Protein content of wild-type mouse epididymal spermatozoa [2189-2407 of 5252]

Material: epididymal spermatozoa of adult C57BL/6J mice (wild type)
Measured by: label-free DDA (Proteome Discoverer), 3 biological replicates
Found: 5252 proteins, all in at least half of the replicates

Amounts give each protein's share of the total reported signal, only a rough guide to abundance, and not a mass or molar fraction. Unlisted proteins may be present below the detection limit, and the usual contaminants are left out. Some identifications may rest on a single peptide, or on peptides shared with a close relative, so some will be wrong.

2189. Sf3b2, Splicing factor 3B subunit 2 [Q3UJB0]; 15 ppm
2190. Fabp4, Fatty acid-binding protein, adipocyte [P04117]; 15 ppm
2191. Cops5, COP9 signalosome complex subunit 5 [O35864]; 15 ppm
2192. Hmgcs2, Hydroxymethylglutaryl-CoA synthase, mitochondrial [P54869]; 15 ppm
2193. Adck5, AarF domain containing kinase 5 [E0CXW2]; 15 ppm
2194. Pramel5, PRAME like 5 [Q7TPY4]; 15 ppm
2195. Cadm1, Cell adhesion molecule 1 [Q8R5M8]; 15 ppm
2196. Synj1, Synaptojanin-1 [Q8CHC4]; 15 ppm
2197. Wnk1, Serine/threonine-protein kinase WNK1 [P83741]; 15 ppm
2198. Ccdc127, Coiled-coil domain containing 127 [E0CYX9]; 15 ppm
2199. Ist1, IST1 homolog [Q9CX00]; 15 ppm
2200. Iqub, IQ motif and ubiquitin-like domain-containing protein [Q8CDK3]; 15 ppm
2201. Tk2, Thymidine kinase 2, mitochondrial [Q8BN51]; 15 ppm
2202. Izumo3, Izumo sperm-egg fusion protein 3 [A6PWV3]; 15 ppm
2203. Ccdc81, Coiled-coil domain-containing protein 81 [Q9D5W4]; 15 ppm
2204. Gstm6, Glutathione S-transferase [G5E8M7]; 15 ppm
2205. Lpp, Lipoma-preferred partner homolog [Q8BFW7]; 15 ppm
2206. Snx2, Sorting nexin-2 [Q9CWK8]; 15 ppm
2207. Man1a1, Mannosyl-oligosaccharide 1,2-alpha-mannosidase IA [P45700]; 15 ppm
2208. Cul4a, Cullin-4A [Q3TCH7]; 15 ppm
2209. Itpr1, Inositol 1,4,5-trisphosphate-gated calcium channel ITPR1 [P11881]; 15 ppm
2210. Emc1, ER membrane protein complex subunit 1 [Q8C7X2]; 15 ppm
2211. Plpp1, Phospholipid phosphatase 1 [Q61469]; 15 ppm
2212. Rcc1, Regulator of chromosome condensation [Q8VE37]; 15 ppm
2213. Ca5b, Carbonic anhydrase 5B, mitochondrial [Q9QZA0]; 15 ppm
2214. 4933402J07Rik, RIKEN cDNA 4933402J07 gene [Q8BHX0]; 15 ppm
2215. Serpinc1, Antithrombin-III [P32261]; 15 ppm
2216. Tmem38b, Trimeric intracellular cation channel type B [Q9DAV9]; 15 ppm
2217. G6pc3, Glucose-6-phosphatase 3 [Q6NSQ9]; 15 ppm
2218. Agpat1, 1-acyl-sn-glycerol-3-phosphate acyltransferase alpha [O35083]; 15 ppm
2219. Rbx1, cullin-RING-type E3 NEDD8 transferase [A0A2R8W6G1]; 15 ppm
2220. Stk11, Serine/threonine-protein kinase STK11 [Q9WTK7]; 15 ppm
2221. Ccdc146, Coiled-coil domain-containing protein 146 [E9Q9F7]; 15 ppm
2222. Mtap, S-methyl-5'-thioadenosine phosphorylase [Q9CQ65]; 15 ppm
2223. Sil1, Nucleotide exchange factor SIL1 [A0A494B9H1]; 15 ppm
2224. Atp6v1c1, V-type proton ATPase subunit C 1 [Q9Z1G3]; 15 ppm
2225. Dnaaf9, Dynein axonemal assembly factor 9 [Q7TT23]; 15 ppm
2226. Numb, NUMB endocytic adaptor protein [Q05BE7]; 15 ppm
2227. Ggt1, Glutathione hydrolase 1 proenzyme [Q60928]; 15 ppm
2228. Cfap92, Cilia and flagella associated protein 92 [A0A571BDQ7]; 15 ppm
2229. Sec13, Protein SEC13 homolog [Q9D1M0]; 15 ppm
2230. Parl, Presenilin-associated rhomboid-like protein, mitochondrial [A0A338P6U4]; 15 ppm
2231. Sel1l, Protein sel-1 homolog 1 [Q9Z2G6]; 15 ppm
2232. Plcd1, 1-phosphatidylinositol 4,5-bisphosphate phosphodiesterase delta-1 [Q8R3B1]; 15 ppm
2233. Actr1a, Alpha-centractin [P61164]; 15 ppm
2234. Ppp1r36, Protein phosphatase 1 regulatory subunit 36 [D3Z0R2]; 15 ppm
2235. Clptm1, Putative lipid scramblase CLPTM1 [Q8VBZ3]; 15 ppm
2236. Dusp21, Dual specificity phosphatase 21 [Q9D9D8]; 15 ppm
2237. Ndc1, Nucleoporin NDC1 [Q8VCB1]; 15 ppm
2238. Mesd, LRP chaperone MESD [D3YVR4]; 15 ppm
2239. Styxl1, Serine/threonine/tyrosine interacting-like 1 [Q9DAR2]; 15 ppm
2240. Agk, Acylglycerol kinase, mitochondrial [Q9ESW4]; 15 ppm
2241. Emc8, ER membrane protein complex subunit 8 [O70378]; 15 ppm
2242. Hnrnpa0, Heterogeneous nuclear ribonucleoprotein A0 [Q9CX86]; 15 ppm
2243. Mlf1, Myeloid leukemia factor 1 [Q9QWV4]; 15 ppm
2244. Rbm3, RNA binding motif (RNP1, RRM) protein 3 [Q8BG13]; 15 ppm
2245. Snrpa, U1 small nuclear ribonucleoprotein A [Q62189]; 15 ppm
2246. Rpl35, Large ribosomal subunit protein uL29 [Q6ZWV7]; 14 ppm
2247. Eppin, Eppin [Q9DA01]; 14 ppm
2248. Rbm14, RNA-binding protein 14 [Q8C2Q3]; 14 ppm
2249. Gm4922, Sperm motility kinase Z [Q8C0N0]; 14 ppm
2250. Chmp4b, Charged multivesicular body protein 4b [Q9D8B3]; 14 ppm
2251. Lrp1, Low density lipoprotein receptor-related protein 1 [A0A0R4J0I9]; 14 ppm
2252. Trappc3, Trafficking protein particle complex subunit 3 [O55013]; 14 ppm
2253. Snrpb, Small nuclear ribonucleoprotein-associated protein B [P27048]; 14 ppm
2254. Rpl36, Large ribosomal subunit protein eL36 [P47964]; 14 ppm
2255. Cars1, Cysteine--tRNA ligase, cytoplasmic [Q9ER72]; 14 ppm
2256. Tmem225, Transmembrane protein 225 [Q9D9S2]; 14 ppm
2257. Sf3a1, Splicing factor 3A subunit 1 [Q8K4Z5]; 14 ppm
2258. Vti1b, Vesicle transport through interaction with t-SNAREs 1B [Q91XH6]; 14 ppm
2259. Hdgf, Hepatoma-derived growth factor [P51859]; 14 ppm
2260. Gns, N-acetylglucosamine-6-sulfatase [Q8BFR4]; 14 ppm
2261. Memo1, Protein MEMO1 [Q91VH6]; 14 ppm
2262. Aga, Aga protein [B7ZNK6]; 14 ppm
2263. Habp2, Hyaluronic acid binding protein 2 [E9QM92]; 14 ppm
2264. Saxo4, Stabilizer of axonemal microtubules 4 [A0A0R4J0F3]; 14 ppm
2265. Fgg, Fibrinogen gamma chain [Q8VCM7]; 14 ppm
2266. Rap1gds1, Rap1 GTPase-GDP dissociation stimulator 1 [E9Q912]; 14 ppm
2267. Slc25a42, Mitochondrial coenzyme A transporter SLC25A42 [Q8R0Y8]; 14 ppm
2268. Lims1, LIM and senescent cell antigen-like-containing domain protein [A0A0R4J005]; 14 ppm
2269. Larp7, La-related protein 7 [Q05CL8]; 14 ppm
2270. Ddi1, Protein DDI1 homolog 1 [Q9DAF3]; 14 ppm
2271. Ehd1, EH domain-containing protein 1 [Q9WVK4]; 14 ppm
2272. Prkca, Protein kinase C [Q4VA93]; 14 ppm
2273. Abcb6, ATP-binding cassette sub-family B member 6 [Q9DC29]; 14 ppm
2274. Slc44a2, Choline transporter-like protein 2 [Q8BY89]; 14 ppm
2275. Ctbs, Di-N-acetylchitobiase [Q8R242]; 14 ppm
2276. Fdx2, Ferredoxin-2, mitochondrial [Q9CPW2]; 14 ppm
2277. Dbnl, Drebrin-like protein [Q62418]; 14 ppm
2278. Defb20, Beta-defensin 20 [Q30KP3]; 14 ppm
2279. Spink14, Predicted gene, EG433178 [B9EJP9]; 14 ppm
2280. Itpa, Inosine triphosphate pyrophosphatase [Q9D892]; 14 ppm
2281. Cfap95, Cilia- and flagella-associated protein 95 [Q9CQC3]; 14 ppm
2282. Abat, 4-aminobutyrate aminotransferase, mitochondrial [P61922]; 14 ppm
2283. Rer1, Protein RER1 [Q9CQU3]; 14 ppm
2284. Ubxn4, UBX domain-containing protein 4 [A0A0R4J078]; 14 ppm
2285. Zdhhc11, Palmitoyltransferase ZDHHC11 [Q14AK4]; 14 ppm
2286. Ggact, Gamma-glutamylaminecyclotransferase [H3BKQ5]; 14 ppm
2287. Mtnd5, NADH-ubiquinone oxidoreductase chain 5 [P03921]; 14 ppm
2288. Ociad2, OCIA domain-containing protein 2 [Q9D8W7]; 14 ppm
2289. Reep5, Receptor expression-enhancing protein [G3X8R0]; 14 ppm
2290. Herc4, Probable E3 ubiquitin-protein ligase HERC4 [Q6PAV2]; 14 ppm
2291. Cib1, Calcium and integrin-binding protein 1 [Q9Z0F4]; 14 ppm
2292. Tbcd, Tubulin-specific chaperone D [Q8BYA0]; 14 ppm
2293. Pafah1b3, Platelet-activating factor acetylhydrolase IB subunit alpha1 [Q61205]; 14 ppm
2294. Lclat1, Lysocardiolipin acyltransferase 1 [Q3UN02]; 14 ppm
2295. Psmf1, Proteasome inhibitor PI31 subunit [Q8BHL8]; 14 ppm
2296. Lima1, LIM domain and actin-binding protein 1 [Q9ERG0]; 14 ppm
2297. Bsph2, Binder of sperm protein homolog 2 [Q0Q236]; 14 ppm
2298. Purb, Transcriptional regulator protein Pur-beta [O35295]; 14 ppm
2299. Ccdc65, Dynein regulatory complex subunit 2 [Q8VHI7]; 14 ppm
2300. H2ax, Histone H2AX [P27661]; 14 ppm
2301. Tmem209, Transmembrane protein 209 [Q8BRG8]; 14 ppm
2302. Kyat3, Kynurenine--oxoglutarate transaminase 3 [Q71RI9]; 14 ppm
2303. Cfap47, Cilia and flagella-associated protein 47 [A0A0G2JEB6]; 14 ppm
2304. Ceacam2, Cell adhesion molecule CEACAM2 [Q925P2]; 14 ppm
2305. Tmem33, Transmembrane protein 33 [A0A0R4J1Z3]; 14 ppm
2306. Ppp6r1, Serine/threonine-protein phosphatase 6 regulatory subunit 1 [Q7TSI3]; 14 ppm
2307. Extl2, Exostosin-like glycosyltransferase 2 [Q3TSR0]; 13 ppm
2308. RTRAF, RNA transcription, translation and transport factor protein [Q9CQE8]; 13 ppm
2309. Aaas, Aladin [P58742]; 13 ppm
2310. Mybbp1a, Myb-binding protein 1A [Q7TPV4]; 13 ppm
2311. Rps24, Small ribosomal subunit protein eS24 [P62849]; 13 ppm
2312. Wfdc6a, WAP four-disulfide core domain protein 6A [Q3UW55]; 13 ppm
2313. Gmppb, Mannose-1-phosphate guanylyltransferase catalytic subunit beta [Q8BTZ7]; 13 ppm
2314. Cst12, Cystatin-12 [Q9DAN8]; 13 ppm
2315. Marchf5, E3 ubiquitin-protein ligase MARCHF5 [A0A0R4J1H0]; 13 ppm
2316. Anxa11, Annexin A11 [P97384]; 13 ppm
2317. Set, SET nuclear oncogene [A2BE93]; 13 ppm
2318. Pdk2, [Pyruvate dehydrogenase (acetyl-transferring)] kinase isozyme 2, mitochondrial [Q9JK42]; 13 ppm
2319. Sumo2, Small ubiquitin-like modifier 2 [H7BWX9]; 13 ppm
2320. Slc6a21, Solute carrier family 6 member 21 [Q3V0K1]; 13 ppm
2321. Vps35, Vacuolar protein sorting-associated protein 35 [Q9EQH3]; 13 ppm
2322. Eif3f, Eukaryotic translation initiation factor 3 subunit F [Q9DCH4]; 13 ppm
2323. Lrp2bp, LRP2-binding protein [Q9D4C6]; 13 ppm
2324. Arf5, ADP-ribosylation factor 5 [P84084]; 13 ppm
2325. S100a6, Protein S100-A6 [P14069]; 13 ppm
2326. Wfdc10, WAP four-disulfide core domain 10 [Q3V2J9]; 13 ppm
2327. Lbr, Delta(14)-sterol reductase LBR [Q3U9G9]; 13 ppm
2328. Bzw1, Basic leucine zipper and W2 domains 1 [A0A087WQS2]; 13 ppm
2329. Ctsa, Carboxypeptidase [G3X8T3]; 13 ppm
2330. Ncln, BOS complex subunit NCLN [Q8VCM8]; 13 ppm
2331. Cpox, Oxygen-dependent coproporphyrinogen-III oxidase, mitochondrial [P36552]; 13 ppm
2332. Pfn2, Profilin-2 [Q9JJV2]; 13 ppm
2333. Ddx23, RNA helicase [D3Z0M9]; 13 ppm
2334. Atox1, Copper transport protein ATOX1 [O08997]; 13 ppm
2335. Nceh1, Neutral cholesterol ester hydrolase 1 [Q8BLF1]; 13 ppm
2336. Mmp7, Matrix metallopeptidase 7 [Q3UN27]; 13 ppm
2337. Epb42, Protein 4.2 [P49222]; 13 ppm
2338. Spryd4, SPRY domain-containing protein 4 [Q91WK1]; 13 ppm
2339. Cfap119, Cilia- and flagella-associated protein 119 [Q6NZQ0]; 13 ppm
2340. Oaz3, Ornithine decarboxylase antizyme 3 [Q9R109]; 13 ppm
2341. Nop58, Nucleolar protein 58 [Q6DFW4]; 13 ppm
2342. Bid, BH3-interacting domain death agonist [P70444]; 13 ppm
2343. Gbf1, Golgi-specific brefeldin A-resistance guanine nucleotide exchange factor 1 [Q6DFZ1]; 13 ppm
2344. Strada, STE20-related kinase adapter protein alpha [Q3UUJ4]; 13 ppm
2345. Dcaf7, DDB1- and CUL4-associated factor 7 [P61963]; 13 ppm
2346. Defb10, Beta-defensin 10 [Q8R2I8]; 13 ppm
2347. Gna11, Guanine nucleotide-binding protein subunit alpha-11 [P21278]; 13 ppm
2348. Abhd17a, Alpha/beta hydrolase domain-containing protein 17A [Q99JW1]; 13 ppm
2349. Guk1, Guanylate kinase [Q64520]; 13 ppm
2350. Sptlc1, Serine palmitoyltransferase 1 [O35704]; 13 ppm
2351. Hras, GTPase HRas [Q61411]; 13 ppm
2352. Endod1, Endonuclease domain-containing 1 protein [Q8C522]; 13 ppm
2353. Tmem167a, Protein kish-A [Q9CR64]; 13 ppm
2354. Ahnak2, AHNAK nucleoprotein 2 [A0A7N9VR94]; 13 ppm
2355. Trappc10, Trafficking protein particle complex subunit 10 [Q3TLI0]; 13 ppm
2356. Cnnm4, Metal transporter CNNM4 [Q69ZF7]; 13 ppm
2357. Osbp2, Oxysterol-binding protein 2 [Q5QNQ6]; 13 ppm
2358. Gm5134, Predicted gene 5134 [A0AAQ4VMT0]; 13 ppm
2359. Lsp1, Lymphocyte-specific protein 1 [P19973]; 13 ppm
2360. Tmem258, Dolichyl-diphosphooligosaccharide--protein glycosyltransferase subunit TMEM258 [P61166]; 13 ppm
2361. Cfap65, Cilia- and flagella-associated protein 65 [Q3V0B4]; 13 ppm
2362. Vbp1, Prefoldin subunit 3 [P61759]; 13 ppm
2363. Lnpk, Endoplasmic reticulum junction formation protein lunapark [Q7TQ95]; 13 ppm
2364. Glrx5, Glutaredoxin 5 [A0A1Y7VN70]; 13 ppm
2365. Esyt2, Extended synaptotagmin-2 [Q3TZZ7]; 13 ppm
2366. Eif3k, Eukaryotic translation initiation factor 3 subunit K [Q9DBZ5]; 12 ppm
2367. Fastkd2, FAST kinase domain-containing protein 2, mitochondrial [Q922E6]; 12 ppm
2368. Ostf1, Osteoclast-stimulating factor 1 [A0A494BA97]; 12 ppm
2369. Nckap1l, NCK associated protein 1 like [A0A2R8VHC4]; 12 ppm
2370. Glt1d1, Glycosyltransferase 1 domain-containing protein 1 [A4FUP9]; 12 ppm
2371. Ssb, Lupus La protein homolog [P32067]; 12 ppm
2372. Pde1c, Phosphodiesterase [A0A0N4SWG4]; 12 ppm
2373. Nop56, Nucleolar protein 56 [Q9D6Z1]; 12 ppm
2374. Smpd5, Sphingomyelin phosphodiesterase 5 [D6MZJ6]; 12 ppm
2375. Kpna6, Importin subunit alpha [Q4FJZ2]; 12 ppm
2376. Tomm20, Mitochondrial import receptor subunit TOM20 homolog [Q9DCC8]; 12 ppm
2377. Ranbp2, E3 SUMO-protein ligase RanBP2 [Q9ERU9]; 12 ppm
2378. Q810N5, Uncharacterized protein C12orf60 homolog; 12 ppm
2379. Bag2, BAG family molecular chaperone regulator 2 [Q91YN9]; 12 ppm
2380. Atp6v1b1, V-type proton ATPase subunit B, kidney isoform [Q91YH6]; 12 ppm
2381. Antxrl, Anthrax toxin receptor-like [Q8BVM2]; 12 ppm
2382. Txndc16, Thioredoxin domain-containing protein 16 [Q7TN22]; 12 ppm
2383. Ttc19, Tetratricopeptide repeat protein 19, mitochondrial [Q8CC21]; 12 ppm
2384. Tpd52l2, Tumor protein D52-like 2 [A2AUD5]; 12 ppm
2385. Ccdc180, Coiled-coil domain containing 180 [J3QNE4]; 12 ppm
2386. Rcc2, Protein RCC2 [Q8BK67]; 12 ppm
2387. Gmpr2, GMP reductase 2 [Q99L27]; 12 ppm
2388. Hnrnph1, Heterogeneous nuclear ribonucleoprotein H1 [Q8C2Q7]; 12 ppm
2389. Nudt8, Mitochondrial coenzyme A diphosphatase NUDT8 [Q9CR24]; 12 ppm
2390. Dync1i2, Cytoplasmic dynein 1 intermediate chain 2 [A2BFF8]; 12 ppm
2391. Srpra, Signal recognition particle receptor subunit alpha [Q9DBG7]; 12 ppm
2392. Fdx1, Adrenodoxin, mitochondrial [P46656]; 12 ppm
2393. Sh3glb1, Endophilin-B1 [Q9JK48]; 12 ppm
2394. Tlcd4, TLC domain-containing protein 4 [Q8CGF5]; 12 ppm
2395. Lrrc52, Leucine-rich repeat-containing protein 52 [Q5M8M9]; 12 ppm
2396. Odf4, Outer dense fiber of sperm tails 4 [A0A0R4J255]; 12 ppm
2397. Dpm3, Dolichol-phosphate mannosyltransferase subunit 3 [Q9D1Q4]; 12 ppm
2398. Myg1, MYG1 exonuclease [Q9JK81]; 12 ppm
2399. Rps4l, 40S ribosomal protein S4 [Q3V1Z5]; 12 ppm
2400. Golga2, Golgin A2 [A0A6I8MX07]; 12 ppm
2401. Cpne3, Copine-3 [Q8BT60]; 12 ppm
2402. Rpl27a, Large ribosomal subunit protein uL15 [P14115]; 12 ppm
2403. Tmod3, Tropomodulin-3 [Q9JHJ0]; 12 ppm
2404. Top2b, DNA topoisomerase 2-beta [Q64511]; 12 ppm
2405. As3mt, Arsenite methyltransferase [Q91WU5]; 12 ppm
2406. Efhd2, EF hand domain containing 2 [Q8C845]; 12 ppm
2407. Entpd2, Ectonucleoside triphosphate diphosphohydrolase 2 [O55026]; 12 ppm